Title: UGT1A4 UDP-glucuronosyltransferase 1A4 in Homo sapiens

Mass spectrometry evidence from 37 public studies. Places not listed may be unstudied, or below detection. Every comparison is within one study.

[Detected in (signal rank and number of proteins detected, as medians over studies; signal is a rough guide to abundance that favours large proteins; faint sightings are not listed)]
• primary hepatocytes | rank 170 of 4900 (3 studies, 150 to 330)
• metastatic pancreatic ductal adenocarcinoma tumor | rank 390 of 7000 (1 study)
• hepatocyte spheroids | rank 330 of 3200 (3 studies, 320 to 460)
• hepatocytes | rank 350 of 3500 (7 studies, 74 to 710)
• liver | rank 480 of 4700 (20 studies, middle half 270 to 620)
• liver spheroids | rank 640 of 3700 (2 studies, 400 to 880)
• liver microtissues | rank 580 of 1300 (1 study)
• hepatic stellate cells | rank 2500 of 6400 (1 study)
• bile duct | rank 2500 of 4600 (1 study)
• liver metastasis | rank 3200 of 7000 (1 study)
• jejunal enterocytes | rank 3900 of 6200 (1 study)

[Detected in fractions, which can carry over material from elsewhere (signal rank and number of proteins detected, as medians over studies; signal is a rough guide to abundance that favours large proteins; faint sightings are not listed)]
• liver, microsomes | rank 86 of 3800 (1 study)
• liver, low-speed pellet | rank 160 of 3600 (1 study)
• liver, RIPA-soluble fraction | rank 370 of 2200 (1 study)

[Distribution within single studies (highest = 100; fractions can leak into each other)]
• hepatocytes 100, Kupffer cells 6, hepatic stellate cells 1

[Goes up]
• basal-out suspension culture vs Matrigel culture, both in differentiation medium for 6 days — human jejunal enteroids derived from adult stem cells — quantified only in Basal-out enteroids (n=4)
• apical-out suspension culture vs Matrigel culture, both in differentiation medium for 6 days — human jejunal enteroids derived from adult stem cells — quantified only in Apical-out enteroids (n=4)
• hepatocellular carcinoma vs intrahepatic cholangiocarcinoma on normal liver — fresh-frozen tumour tissue from patients with liver or bile duct cancers — 29x (n=6)

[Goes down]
• hepatocellular carcinoma tumor vs adjacent non-tumor tissue — liver tissue from patients with hepatocellular carcinoma — 5.3x (n=124)
• hepatocellular carcinoma tumor vs matched adjacent non-tumor tissue — liver tissue of hepatocellular carcinoma patients — 5.7x (n=8)
• lymphocyte-rich hepatocellular carcinoma vs adjacent normal tissue — formalin-fixed paraffin-embedded liver tissue from patients with hepatocellular carcinoma — 2.1x (n=13)
• severe alcohol-related hepatitis vs healthy liver — RIPA-soluble protein fraction of human liver tissue — 1.8x (n=11)

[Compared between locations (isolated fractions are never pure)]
• hepatic stellate cells vs hepatocytes — Homo sapiens — 190x lower (n=3)
• liver sinusoidal endothelial cells vs hepatocytes — Homo sapiens — quantified only in Hepatocytes (n=3)